# NCU02414 – Translation initiation factor eIF2B subunit epsilon in Neurospora crassa

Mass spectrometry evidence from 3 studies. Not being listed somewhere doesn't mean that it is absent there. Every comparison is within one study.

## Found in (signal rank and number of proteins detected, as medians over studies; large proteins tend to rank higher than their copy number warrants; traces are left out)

* conidia; #640 of 3600 (1 study)
* cultured cells; #810 of 3200 (2 studies, 760 to 850)
* mycelium; #870 of 3600 (1 study)